# Lipid species in heart ventricles of adult male FVB/N mice

Ventricles were taken from adult male FVB/N mice kept as sedentary controls in a swim-training study. Lipids were extracted from tissue homogenate and measured by targeted reversed-phase LC-MS/MS in positive ion mode.

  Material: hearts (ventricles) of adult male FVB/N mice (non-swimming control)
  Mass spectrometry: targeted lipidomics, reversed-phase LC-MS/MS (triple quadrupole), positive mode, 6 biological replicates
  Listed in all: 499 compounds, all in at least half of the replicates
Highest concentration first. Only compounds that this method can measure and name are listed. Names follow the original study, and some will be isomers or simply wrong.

{"rank": 1, "molecule": "Cholesterol"}
{"rank": 2, "molecule": "PE 18:0_22:6"}
{"rank": 3, "molecule": "PC 16:0_22:6"}
{"rank": 4, "molecule": "Ubiquinone"}
{"rank": 5, "molecule": "DG 18:1_18:1"}
{"rank": 6, "molecule": "DG 16:0_18:1"}
{"rank": 7, "molecule": "DG 18:0_20:4"}
{"rank": 8, "molecule": "PC 16:0_18:1"}
{"rank": 9, "molecule": "DG 16:0_16:0"}
{"rank": 10, "molecule": "PC 18:0_22:6"}
{"rank": 11, "molecule": "PE 16:0_22:6"}
{"rank": 12, "molecule": "DG 18:1_18:2"}
{"rank": 13, "molecule": "PC 16:0_18:2"}
{"rank": 14, "molecule": "PC 16:0_20:4"}
{"rank": 15, "molecule": "PI 18:0_20:4"}
{"rank": 16, "molecule": "PE 18:0_20:4"}
{"rank": 17, "molecule": "LPC 16:0"}
{"rank": 18, "molecule": "DG 18:0_18:1"}
{"rank": 19, "molecule": "PS 40:6"}
{"rank": 20, "molecule": "DG 18:0_18:2"}
{"rank": 21, "molecule": "PE P-16:0/22:6"}
{"rank": 22, "molecule": "LPE 18:0"}
{"rank": 23, "molecule": "PC 16:0_16:0"}
{"rank": 24, "molecule": "PG 34:1"}
{"rank": 25, "molecule": "LPE 22:6"}
{"rank": 26, "molecule": "PC 18:0_20:4"}
{"rank": 27, "molecule": "CE 18:2"}
{"rank": 28, "molecule": "LPC 18:0"}
{"rank": 29, "molecule": "PE 18:1_22:6"}
{"rank": 30, "molecule": "PC 18:0_18:2"}
{"rank": 31, "molecule": "DG 16:0_18:2"}
{"rank": 32, "molecule": "SM 40:1;O2"}
{"rank": 33, "molecule": "TG 16:0_18:1_18:1"}
{"rank": 34, "molecule": "PC 18:0_18:1"}
{"rank": 35, "molecule": "PE P-18:0/22:6"}
{"rank": 36, "molecule": "SM 18:1;O2/16:0"}
{"rank": 37, "molecule": "SM 38:1;O2"}
{"rank": 38, "molecule": "TG 14:1_16:1_18:0"}
{"rank": 39, "molecule": "TG 16:0_16:0_18:1"}
{"rank": 40, "molecule": "CE 16:0"}
{"rank": 41, "molecule": "CE 16:1"}
{"rank": 42, "molecule": "CE 18:1"}
{"rank": 43, "molecule": "PC 38:5"}
{"rank": 44, "molecule": "CE 15:0"}
{"rank": 45, "molecule": "TG 16:0_18:1_18:2"}
{"rank": 46, "molecule": "PS 38:3"}
{"rank": 47, "molecule": "DG 18:2_18:2"}
{"rank": 48, "molecule": "PE P-18:1/22:6"}
{"rank": 49, "molecule": "TG 18:1_18:1_18:1"}
{"rank": 50, "molecule": "TG 16:0_16:1_18:1"}
{"rank": 51, "molecule": "PS 40:5"}
{"rank": 52, "molecule": "Cer 18:1;O2/22:0"}
{"rank": 53, "molecule": "LPE 16:0"}
{"rank": 54, "molecule": "PE 18:0_18:2"}
{"rank": 55, "molecule": "PE 18:0_22:5"}
{"rank": 56, "molecule": "PC 18:1_18:2"}
{"rank": 57, "molecule": "TG 16:0_16:1_17:0"}
{"rank": 58, "molecule": "PC 18:0_22:5"}
{"rank": 59, "molecule": "PC 18:1_22:6"}
{"rank": 60, "molecule": "PI 36:2"}
{"rank": 61, "molecule": "CE 14:0"}
{"rank": 62, "molecule": "DG 16:0_22:6"}
{"rank": 63, "molecule": "CE 20:4"}
{"rank": 64, "molecule": "PE 38:5"}
{"rank": 65, "molecule": "TG 14:0_16:0_18:1"}
{"rank": 66, "molecule": "TG 16:0_16:0_16:0"}
{"rank": 67, "molecule": "LPE 18:1"}
{"rank": 68, "molecule": "SM 18:1;O2/24:1"}
{"rank": 69, "molecule": "SM 36:1;O2"}
{"rank": 70, "molecule": "TG 14:0_17:0_18:1"}
{"rank": 71, "molecule": "TG 18:1_18:2_18:2"}
{"rank": 72, "molecule": "DG 16:0_16:1"}
{"rank": 73, "molecule": "PC 40:8"}
{"rank": 74, "molecule": "PI 18:0_20:3"}
{"rank": 75, "molecule": "DG 16:1_18:1"}
{"rank": 76, "molecule": "Cer 18:1;O2/20:0"}
{"rank": 77, "molecule": "TG 16:0_16:0_18:2"}
{"rank": 78, "molecule": "SM 18:1;O2/24:0"}
{"rank": 79, "molecule": "LPC 18:1"}
{"rank": 80, "molecule": "DG 18:1_20:3"}
{"rank": 81, "molecule": "LPC 22:6"}
{"rank": 82, "molecule": "PS 38:4"}
{"rank": 83, "molecule": "Cer 18:2;O2/22:0"}
{"rank": 84, "molecule": "PC O-16:0/22:6"}
{"rank": 85, "molecule": "PG 36:2"}
{"rank": 86, "molecule": "PC P-16:0/22:6"}
{"rank": 87, "molecule": "PE 18:0_18:1"}
{"rank": 88, "molecule": "TG 15:0_16:0_18:1"}
{"rank": 89, "molecule": "TG 16:1_17:0_18:1"}
{"rank": 90, "molecule": "TG 14:0_16:0_18:2"}
{"rank": 91, "molecule": "PE P-16:0/20:4"}
{"rank": 92, "molecule": "SM 18:2;O2/22:0"}
{"rank": 93, "molecule": "PE 16:0_20:4"}
{"rank": 94, "molecule": "PS 36:1"}
{"rank": 95, "molecule": "TG 16:1_18:1_18:1"}
{"rank": 96, "molecule": "PC 18:1_18:1"}
{"rank": 97, "molecule": "TG 14:0_16:1_18:1"}
{"rank": 98, "molecule": "PS 36:2"}
{"rank": 99, "molecule": "Cer 18:1;O2/24:1"}
{"rank": 100, "molecule": "PC 16:0_20:3"}
{"rank": 101, "molecule": "PG 34:2"}
{"rank": 102, "molecule": "LPC 18:2"}
{"rank": 103, "molecule": "CE 17:1"}
{"rank": 104, "molecule": "SM 18:2;O2/20:0"}
{"rank": 105, "molecule": "TG 16:0_18:2_18:2"}
{"rank": 106, "molecule": "TG 16:0_18:0_18:1"}
{"rank": 107, "molecule": "PE 16:0_18:2"}
{"rank": 108, "molecule": "TG 16:0_16:0_18:0"}
{"rank": 109, "molecule": "PE P-16:0/22:5"}
{"rank": 110, "molecule": "PC 32:1"}
{"rank": 111, "molecule": "CE 17:0"}
{"rank": 112, "molecule": "TG 18:0_18:1_18:1"}
{"rank": 113, "molecule": "LPE 18:2"}
{"rank": 114, "molecule": "Cer 18:1;O2/24:0"}
{"rank": 115, "molecule": "DG 18:1_20:4"}
{"rank": 116, "molecule": "TG 16:1_16:1_18:1"}
{"rank": 117, "molecule": "PE P-18:0/22:5"}
{"rank": 118, "molecule": "PE P-18:0/20:4"}
{"rank": 119, "molecule": "TG 16:0_17:0_18:1"}
{"rank": 120, "molecule": "PI 18:0_22:6"}
{"rank": 121, "molecule": "PE 16:0_18:1"}
{"rank": 122, "molecule": "SM 41:1;O2"}
{"rank": 123, "molecule": "LPE 20:4"}
{"rank": 124, "molecule": "SM 39:1;O2"}
{"rank": 125, "molecule": "TG 16:1_18:1_18:2"}
{"rank": 126, "molecule": "PC 16:0_18:0"}
{"rank": 127, "molecule": "TG 18:1_18:1_18:2"}
{"rank": 128, "molecule": "DG 16:0_20:4"}
{"rank": 129, "molecule": "DG 16:0_22:5"}
{"rank": 130, "molecule": "PI 18:0_22:5"}
{"rank": 131, "molecule": "GM3 18:1;O2/20:0"}
{"rank": 132, "molecule": "PE 18:1_18:2"}
{"rank": 133, "molecule": "PI 38:5"}
{"rank": 134, "molecule": "PC P-38:5"}
{"rank": 135, "molecule": "PC 18:2_18:2"}
{"rank": 136, "molecule": "CE 24:0"}
{"rank": 137, "molecule": "PE P-18:0/18:2"}
{"rank": 138, "molecule": "GM3 18:1;O2/22:0"}
{"rank": 139, "molecule": "PE P-20:0/22:6"}
{"rank": 140, "molecule": "DG 18:2_20:4"}
{"rank": 141, "molecule": "PE P-16:0/18:2"}
{"rank": 142, "molecule": "PG 36:1"}
{"rank": 143, "molecule": "PI 16:0_20:4"}
{"rank": 144, "molecule": "CE 18:0"}
{"rank": 145, "molecule": "PC 18:0_20:3"}
{"rank": 146, "molecule": "PC O-34:1"}
{"rank": 147, "molecule": "PE 17:0_22:6"}
{"rank": 148, "molecule": "TG 16:0_17:0_18:2"}
{"rank": 149, "molecule": "PC 38:6"}
{"rank": 150, "molecule": "TG 16:1_16:1_16:1"}
{"rank": 151, "molecule": "PC P-16:0/18:1"}
{"rank": 152, "molecule": "CE 22:6"}
{"rank": 153, "molecule": "TG 14:1_18:1_18:1"}
{"rank": 154, "molecule": "DG 14:0_16:0"}
{"rank": 155, "molecule": "CE 20:1"}
{"rank": 156, "molecule": "PE 18:0_20:3"}
{"rank": 157, "molecule": "DG 14:0_18:2"}
{"rank": 158, "molecule": "PC 38:4"}
{"rank": 159, "molecule": "SM 18:2;O2/24:0"}
{"rank": 160, "molecule": "Desmosterol ester 20:5"}
{"rank": 161, "molecule": "SM 18:0;O2/16:0"}
{"rank": 162, "molecule": "CE 24:1"}
{"rank": 163, "molecule": "TG 16:0_17:0_18:0"}
{"rank": 164, "molecule": "PI 18:1/18:2"}
{"rank": 165, "molecule": "LPC 20:4"}
{"rank": 166, "molecule": "TG 14:1_16:0_18:1"}
{"rank": 167, "molecule": "SM 35:1;O2"}
{"rank": 168, "molecule": "PE P-16:0/18:1"}
{"rank": 169, "molecule": "TG 15:0_18:1_18:1"}
{"rank": 170, "molecule": "TG 14:0_16:1_18:2"}
{"rank": 171, "molecule": "CE 20:3"}
{"rank": 172, "molecule": "DG 18:1_18:3"}
{"rank": 173, "molecule": "PC O-16:0/16:0"}
{"rank": 174, "molecule": "Cer 18:1;O2/16:0"}
{"rank": 175, "molecule": "TG 18:0_18:0_18:1"}
{"rank": 176, "molecule": "PE 18:1_18:1"}
{"rank": 177, "molecule": "PC 18:0_22:4"}
{"rank": 178, "molecule": "PC 38:2"}
{"rank": 179, "molecule": "PI 36:1"}
{"rank": 180, "molecule": "Cer 18:2;O2/24:0"}
{"rank": 181, "molecule": "CE 22:0"}
{"rank": 182, "molecule": "PE 18:0_22:4"}
{"rank": 183, "molecule": "Cer 18:2;O2/20:0"}
{"rank": 184, "molecule": "PE P-16:0/22:4"}
{"rank": 185, "molecule": "LPE P-16:0"}
{"rank": 186, "molecule": "PE P-18:1/20:4"}
{"rank": 187, "molecule": "PC O-16:0/20:4"}
{"rank": 188, "molecule": "PE P-17:0/22:6"}
{"rank": 189, "molecule": "LPC O-16:0"}
{"rank": 190, "molecule": "PC 17:0_22:6"}
{"rank": 191, "molecule": "TG 18:2_18:2_18:2"}
{"rank": 192, "molecule": "Cer 18:2;O2/24:1"}
{"rank": 193, "molecule": "PC 16:0_18:3"}
{"rank": 194, "molecule": "TG 17:0_18:1_18:1"}
{"rank": 195, "molecule": "SM 18:2;O2/18:0"}
{"rank": 196, "molecule": "PE P-18:1/22:5"}
{"rank": 197, "molecule": "PC 17:0_18:1"}
{"rank": 198, "molecule": "TG 14:0_18:0_18:1"}
{"rank": 199, "molecule": "PE P-18:1/18:2"}
{"rank": 200, "molecule": "PC P-16:0/20:4"}
{"rank": 201, "molecule": "CE 18:3"}
{"rank": 202, "molecule": "CE 22:1"}
{"rank": 203, "molecule": "TG 18:0_18:2_18:2"}
{"rank": 204, "molecule": "LPC 22:5"}
{"rank": 205, "molecule": "PI 34:1"}
{"rank": 206, "molecule": "PC 33:1"}
{"rank": 207, "molecule": "SM 18:2;O2/23:0"}
{"rank": 208, "molecule": "Cer 18:1;O2/18:0"}
{"rank": 209, "molecule": "PC O-38:5"}
{"rank": 210, "molecule": "PC O-34:2"}
{"rank": 211, "molecule": "Hex2Cer 18:1;O2/20:0"}
{"rank": 212, "molecule": "PE P-18:0/18:1"}
{"rank": 213, "molecule": "SM 18:2;O2/16:0"}
{"rank": 214, "molecule": "LPE P-18:0"}
{"rank": 215, "molecule": "PE O-16:0/22:6"}
{"rank": 216, "molecule": "PC O-40:7"}
{"rank": 217, "molecule": "SM 16:1;O2/24:1"}
{"rank": 218, "molecule": "TG 16:1_16:1_18:0"}
{"rank": 219, "molecule": "PC 17:0_18:2"}
{"rank": 220, "molecule": "PE P-18:0/22:4"}
{"rank": 221, "molecule": "TG 18:1_18:1_20:4"}
{"rank": 222, "molecule": "CE 20:5"}
{"rank": 223, "molecule": "PI 38:6"}
{"rank": 224, "molecule": "HexCer 18:1;O2/16:0"}
{"rank": 225, "molecule": "PC 16:1_22:6"}
{"rank": 226, "molecule": "LPE 17:0"}
{"rank": 227, "molecule": "PE O-18:0/22:6"}
{"rank": 228, "molecule": "Hex2Cer 18:1;O2/22:0"}
{"rank": 229, "molecule": "LPC 16:1"}
{"rank": 230, "molecule": "LPC 17:0"}
{"rank": 231, "molecule": "PC O-18:0/22:6"}
{"rank": 232, "molecule": "CE 20:2"}
{"rank": 233, "molecule": "TG 18:1_18:1_22:6"}
{"rank": 234, "molecule": "PI 16:0/20:3"}
{"rank": 235, "molecule": "PC 18:1_20:3"}
{"rank": 236, "molecule": "PC 31:0"}
{"rank": 237, "molecule": "PC P-16:0/18:2"}
{"rank": 238, "molecule": "PC 16:1_18:2"}
{"rank": 239, "molecule": "PC P-18:1/22:6"}
{"rank": 240, "molecule": "PE 16:0_20:3"}
{"rank": 241, "molecule": "PE O-38:5"}
{"rank": 242, "molecule": "LPE P-18:1"}
{"rank": 243, "molecule": "TG O-50:1"}
{"rank": 244, "molecule": "LPI 18:0"}
{"rank": 245, "molecule": "SM 43:1"}
{"rank": 246, "molecule": "Cer 17:1;O2/22:0"}
{"rank": 247, "molecule": "PI 18:0_22:4"}
{"rank": 248, "molecule": "PE 17:0_20:4"}
{"rank": 249, "molecule": "PC P-18:0/22:6"}
{"rank": 250, "molecule": "SM 17:1;O2/16:0"}
{"rank": 251, "molecule": "PE P-20:0/20:4"}
{"rank": 252, "molecule": "PC 14:0_16:0"}
{"rank": 253, "molecule": "LPC P-16:0"}
{"rank": 254, "molecule": "PC 17:0_20:4"}
{"rank": 255, "molecule": "PE 16:0_16:0"}
{"rank": 256, "molecule": "PC 16:0_20:5"}
{"rank": 257, "molecule": "PC 15:0_22:6"}
{"rank": 258, "molecule": "HexCer 18:1;O2/22:0"}
{"rank": 259, "molecule": "SM 17:1;O2/24:1"}
{"rank": 260, "molecule": "LPC 17:1"}
{"rank": 261, "molecule": "LPI 20:4"}
{"rank": 262, "molecule": "PE O-18:0/22:5"}
{"rank": 263, "molecule": "PE P-20:0/18:1"}
{"rank": 264, "molecule": "Hex2Cer 18:1;O2/24:0"}
{"rank": 265, "molecule": "PE P-20:1/22:6"}
{"rank": 266, "molecule": "PC 33:0"}
{"rank": 267, "molecule": "PI 34:0"}
{"rank": 268, "molecule": "TG 14:1_18:0_18:2"}
{"rank": 269, "molecule": "SM 37:2;O2"}
{"rank": 270, "molecule": "PC 15-MHDA_18:2"}
{"rank": 271, "molecule": "SM 18:0;O2/22:0"}
{"rank": 272, "molecule": "SM 43:2;O2"}
{"rank": 273, "molecule": "PC P-16:0/16:0"}
{"rank": 274, "molecule": "CE 22:4"}
{"rank": 275, "molecule": "Cer 18:0;O2/22:0"}
{"rank": 276, "molecule": "CE 24:4"}
{"rank": 277, "molecule": "GM3 18:1;O2/18:0"}
{"rank": 278, "molecule": "HexCer 18:1;O2/24:0"}
{"rank": 279, "molecule": "Cer 18:0;O2/20:0"}
{"rank": 280, "molecule": "PE P-20:0/18:2"}
{"rank": 281, "molecule": "LPC 20:0"}
{"rank": 282, "molecule": "PE 36:0"}
{"rank": 283, "molecule": "PC O-18:0/18:2"}
{"rank": 284, "molecule": "PE O-18:1/22:6"}
{"rank": 285, "molecule": "GM3 18:1;O2/24:0"}
{"rank": 286, "molecule": "Desmosterol ester 18:1"}
{"rank": 287, "molecule": "PE P-18:1/18:1"}
{"rank": 288, "molecule": "GM3 18:1;O2/24:1"}
{"rank": 289, "molecule": "PC 32:2"}
{"rank": 290, "molecule": "PI 17:0_18:2"}
{"rank": 291, "molecule": "PS 38:5"}
{"rank": 292, "molecule": "SM 34:1;O2"}
{"rank": 293, "molecule": "CE 16:2"}
{"rank": 294, "molecule": "PC 38:7"}
{"rank": 295, "molecule": "PC 33:2"}
{"rank": 296, "molecule": "Hex3Cer 18:1;O2/18:0"}
{"rank": 297, "molecule": "LPC O-18:1"}
{"rank": 298, "molecule": "LPC 20:1"}
{"rank": 299, "molecule": "PC 20:0_20:4"}
{"rank": 300, "molecule": "TG 14:0_18:2_18:2"}
{"rank": 301, "molecule": "Cer 17:1;O2/24:1"}
{"rank": 302, "molecule": "PE O-34:1"}
{"rank": 303, "molecule": "Cer 17:1;O2/24:0"}
{"rank": 304, "molecule": "PE O-18:0/20:4"}
{"rank": 305, "molecule": "Desmosterol ester 18:2"}
{"rank": 306, "molecule": "CAR 18:1"}
{"rank": 307, "molecule": "HexCer 18:1;O2/24:1"}
{"rank": 308, "molecule": "Cer 18:1;O2/26:0"}
{"rank": 309, "molecule": "PC P-18:0/22:5"}
{"rank": 310, "molecule": "LPC 15:0"}
{"rank": 311, "molecule": "SM 41:0"}
{"rank": 312, "molecule": "Hex2Cer 18:1;O2/24:1"}
{"rank": 313, "molecule": "PE 16:0_16:1"}
{"rank": 314, "molecule": "TG 18:2_18:2_20:4"}
{"rank": 315, "molecule": "PI 37:4"}
{"rank": 316, "molecule": "PC O-18:0/18:1"}
{"rank": 317, "molecule": "TG O-52:2"}
{"rank": 318, "molecule": "PC O-16:0/20:3"}
{"rank": 319, "molecule": "Cer 18:0;O2/24:0"}
{"rank": 320, "molecule": "PE P-16:0/20:3"}
{"rank": 321, "molecule": "PE 15-MHDA_22:6"}
{"rank": 322, "molecule": "Desmosterol ester 16:0"}
{"rank": 323, "molecule": "PE P-15-MHDA/22:6"}
{"rank": 324, "molecule": "PE P-18:1/22:4"}
{"rank": 325, "molecule": "PE 17:0_18:2"}
{"rank": 326, "molecule": "PE 16:0_18:3"}
{"rank": 327, "molecule": "PC 16:1_20:4"}
{"rank": 328, "molecule": "PC 15-MHDA_22:6"}
{"rank": 329, "molecule": "Cer 18:2;O2/18:0"}
{"rank": 330, "molecule": "TG 18:0_18:0_18:0"}
{"rank": 331, "molecule": "PC O-18:1/18:2"}
{"rank": 332, "molecule": "HexCer 18:1;O2/20:0"}
{"rank": 333, "molecule": "Cer 16:1;O2/22:0"}
{"rank": 334, "molecule": "Hex2Cer 18:1;O2/16:0"}
{"rank": 335, "molecule": "PE P-15:0/22:6"}
{"rank": 336, "molecule": "LPC 20:3"}
{"rank": 337, "molecule": "PE P-17:0/20:4"}
{"rank": 338, "molecule": "PI 18:0/20:2"}
{"rank": 339, "molecule": "LPC 24:0"}
{"rank": 340, "molecule": "PC 15-MHDA_18:1"}
{"rank": 341, "molecule": "PE P-18:0/20:3"}
{"rank": 342, "molecule": "PC 39:5"}
{"rank": 343, "molecule": "PC O-18:0/20:4"}
{"rank": 344, "molecule": "PC O-32:1"}
{"rank": 345, "molecule": "PI 20:0_20:4"}
{"rank": 346, "molecule": "PC 18:2_20:5"}
{"rank": 347, "molecule": "PC 14:0_22:6"}
{"rank": 348, "molecule": "LPC 15-MHDA or LPC 17:0"}
{"rank": 349, "molecule": "Cer 18:0;O2/24:1"}
{"rank": 350, "molecule": "PE P-16:0/20:5"}
{"rank": 351, "molecule": "LPC 22:0"}
{"rank": 352, "molecule": "PE 17:0_18:1"}
{"rank": 353, "molecule": "PE O-16:0/22:4"}
{"rank": 354, "molecule": "Desmosterol ester 20:4"}
{"rank": 355, "molecule": "PC 15:0_20:3"}
{"rank": 356, "molecule": "LPC O-20:0"}
{"rank": 357, "molecule": "PE P-18:0/20:5"}
{"rank": 358, "molecule": "Desmosterol ester 22:6"}
{"rank": 359, "molecule": "PC O-36:0"}
{"rank": 360, "molecule": "PE O-16:0/18:2"}
{"rank": 361, "molecule": "LPC 22:4"}
{"rank": 362, "molecule": "Cer 17:1;O2/20:0"}
{"rank": 363, "molecule": "CE 22:5"}
{"rank": 364, "molecule": "TG O-52:0"}
{"rank": 365, "molecule": "GM3 18:1;O2/16:0"}
{"rank": 366, "molecule": "Cer 18:2;O2/16:0"}
{"rank": 367, "molecule": "PC P-18:0/20:4"}
{"rank": 368, "molecule": "Cer 16:1;O2/24:0"}
{"rank": 369, "molecule": "PC O-18:1/18:1"}
{"rank": 370, "molecule": "PI 32:0"}
{"rank": 371, "molecule": "CAR 16:0"}
{"rank": 372, "molecule": "LPI 18:2"}
{"rank": 373, "molecule": "PC 17:1_18:2"}
{"rank": 374, "molecule": "Cer 20:1;O2/26:0"}
{"rank": 375, "molecule": "PC 15:0_20:4"}
{"rank": 376, "molecule": "PC P-18:0/18:2"}
{"rank": 377, "molecule": "PE 16:1_20:4"}
{"rank": 378, "molecule": "PC 36:0"}
{"rank": 379, "molecule": "CAR 18:0"}
{"rank": 380, "molecule": "Hex2Cer 18:1;O2/18:0"}
{"rank": 381, "molecule": "LPC 14:0"}
{"rank": 382, "molecule": "PC 40:7"}
{"rank": 383, "molecule": "PC 15-MHDA_20:4"}
{"rank": 384, "molecule": "PC P-18:1/18:1"}
{"rank": 385, "molecule": "PE O-16:0/20:4"}
{"rank": 386, "molecule": "LPC O-18:0"}
{"rank": 387, "molecule": "LPC 20:2"}
{"rank": 388, "molecule": "CAR 18:2"}
{"rank": 389, "molecule": "LPI 18:1"}
{"rank": 390, "molecule": "Hex3Cer 18:1;O2/22:0"}
{"rank": 391, "molecule": "CAR 17:0"}
{"rank": 392, "molecule": "HexCer 18:1;O2/18:0"}
{"rank": 393, "molecule": "PC P-36:3"}
{"rank": 394, "molecule": "LPE P-20:0"}
{"rank": 395, "molecule": "SM 18:2;O2/14:0"}
{"rank": 396, "molecule": "Cer 20:1;O2/24:0"}
{"rank": 397, "molecule": "PC O-40:5"}
{"rank": 398, "molecule": "SM 36:3;O2"}
{"rank": 399, "molecule": "PE P-19:0/20:4"}
{"rank": 400, "molecule": "PE P-15:0/20:4"}
{"rank": 401, "molecule": "LPC 15-MHDA"}
{"rank": 402, "molecule": "PC P-16:0/18:3"}
{"rank": 403, "molecule": "PE 16:0_20:5"}
{"rank": 404, "molecule": "PE P-20:1/20:4"}
{"rank": 405, "molecule": "LPC P-18:1"}
{"rank": 406, "molecule": "LPC 18:3"}
{"rank": 407, "molecule": "SM 17:1;O2/14:0"}
{"rank": 408, "molecule": "PE O-18:1/18:2"}
{"rank": 409, "molecule": "SM 34:3;O2"}
{"rank": 410, "molecule": "PC O-36:5"}
{"rank": 411, "molecule": "LPC 26:0"}
{"rank": 412, "molecule": "CE 24:5"}
{"rank": 413, "molecule": "PC P-16:0/20:5"}
{"rank": 414, "molecule": "Hex3Cer 18:1;O2/16:0"}
{"rank": 415, "molecule": "PC 14:0_20:4"}
{"rank": 416, "molecule": "PC O-34:4"}
{"rank": 417, "molecule": "PE 16:1_18:2"}
{"rank": 418, "molecule": "PE P-15-MHDA/20:4"}
{"rank": 419, "molecule": "Cer 18:0;O2/16:0"}
{"rank": 420, "molecule": "Cer 17:1;O2/16:0"}
{"rank": 421, "molecule": "Hex3Cer 18:1;O2/24:1"}
{"rank": 422, "molecule": "PE P-16:0/18:3"}
{"rank": 423, "molecule": "Cer 16:1;O2/20:0"}
{"rank": 424, "molecule": "SM 16:1;O2/19:0"}
{"rank": 425, "molecule": "PC 35:5"}
{"rank": 426, "molecule": "Hex3Cer 18:1;O2/24:0"}
{"rank": 427, "molecule": "Cer 19:1;O2/24:0"}
{"rank": 428, "molecule": "SM 18:2;O2/17:0"}
{"rank": 429, "molecule": "PE P-18:0/18:3"}
{"rank": 430, "molecule": "PC O-32:2"}
{"rank": 431, "molecule": "PI 16:0_16:1"}
{"rank": 432, "molecule": "Cer 18:0;O2/18:0"}
{"rank": 433, "molecule": "Hex3Cer 18:1;O2/20:0"}
{"rank": 434, "molecule": "Cer 17:1;O2/18:0"}
{"rank": 435, "molecule": "PC P-16:0/16:1"}
{"rank": 436, "molecule": "Cer 19:1;O2/26:0"}
{"rank": 437, "molecule": "PE P-18:1/20:3"}
{"rank": 438, "molecule": "LPC 22:1"}
{"rank": 439, "molecule": "PC 28:0"}
{"rank": 440, "molecule": "PI 35:1"}
{"rank": 441, "molecule": "PI 39:6"}
{"rank": 442, "molecule": "PC P-15:0/20:4"}
{"rank": 443, "molecule": "PE P-18:1/20:5"}
{"rank": 444, "molecule": "SHexCer 18:1;O2/24:0"}
{"rank": 445, "molecule": "Cer 20:1;O2/22:0"}
{"rank": 446, "molecule": "PE 15-MHDA_18:2"}
{"rank": 447, "molecule": "PC P-34:0"}
{"rank": 448, "molecule": "SM 18:0;O2/14:0"}
{"rank": 449, "molecule": "PC 34:5"}
{"rank": 450, "molecule": "LPC P-18:0"}
{"rank": 451, "molecule": "CAR 14:0"}
{"rank": 452, "molecule": "Cer 18:2;O2/17:0"}
{"rank": 453, "molecule": "CAR 16:1"}
{"rank": 454, "molecule": "Cer 19:1;O2/22:0"}
{"rank": 455, "molecule": "Cer 18:2;O2/26:0"}
{"rank": 456, "molecule": "PC P-17:0/20:4"}
{"rank": 457, "molecule": "PC 36:6"}
{"rank": 458, "molecule": "PC P-16:0/14:0"}
{"rank": 459, "molecule": "Cer 20:1;O2/18:0"}
{"rank": 460, "molecule": "SHexCer 18:1;O2/24:1;O"}
{"rank": 461, "molecule": "SHexCer 18:1;O2/24:1"}
{"rank": 462, "molecule": "Cer 16:1;O2/24:1"}
{"rank": 463, "molecule": "PE O-36:5"}
{"rank": 464, "molecule": "PE 15-MHDA_20:4"}
{"rank": 465, "molecule": "SHexCer 18:1;O2/16:0"}
{"rank": 466, "molecule": "PC P-15-MHDA/20:4"}
{"rank": 467, "molecule": "PC P-20:0/20:4"}
{"rank": 468, "molecule": "LPC 20:5"}
{"rank": 469, "molecule": "CE 24:6"}
{"rank": 470, "molecule": "SM 35:2;O2"}
{"rank": 471, "molecule": "SHexCer 18:1;O2/24:0;O"}
{"rank": 472, "molecule": "PE O-16:0/20:3"}
{"rank": 473, "molecule": "SHexCer 18:1;O2/16:0;O"}
{"rank": 474, "molecule": "Cer 18:1;O2/14:0"}
{"rank": 475, "molecule": "Cer 20:1;O2/24:1"}
{"rank": 476, "molecule": "PE P-18:1/18:3"}
{"rank": 477, "molecule": "GM1 18:1;O2/16:0"}
{"rank": 478, "molecule": "PC O-35:4"}
{"rank": 479, "molecule": "Cer 19:1;O2/24:1"}
{"rank": 480, "molecule": "Cer 19:1;O2/20:0"}
{"rank": 481, "molecule": "PE 15-MHDA_18:1"}
{"rank": 482, "molecule": "CAR 14:1"}
{"rank": 483, "molecule": "Cer 16:1;O2/16:0"}
{"rank": 484, "molecule": "LPC O-22:0"}
{"rank": 485, "molecule": "Cer 16:1;O2/18:0"}
{"rank": 486, "molecule": "CAR 15:0"}
{"rank": 487, "molecule": "CAR 12:0"}
{"rank": 488, "molecule": "PI 37:6"}
{"rank": 489, "molecule": "LPC O-22:1"}
{"rank": 490, "molecule": "CAR 14:2"}
{"rank": 491, "molecule": "CAR 13:0"}
{"rank": 492, "molecule": "LPC O-20:1"}
{"rank": 493, "molecule": "LPC O-24:1"}
{"rank": 494, "molecule": "LPC O-24:0"}
{"rank": 495, "molecule": "Cer 18:2;O2/14:0"}
{"rank": 496, "molecule": "Cer 19:1;O2/16:0"}
{"rank": 497, "molecule": "Cer 19:1;O2/18:0"}
{"rank": 498, "molecule": "LPC P-20:0"}
{"rank": 499, "molecule": "LPC O-24:2"}

Phospholipids carrying docosahexaenoic acid (22:6), such as PE 18:0_22:6 and PC 16:0_22:6, rank near the top, as expected for cardiac membranes. Ubiquinone (coenzyme Q) also ranks highly, in keeping with the heart's dense mitochondria. Cholesteryl esters and some triglycerides may partly come from blood left in the tissue.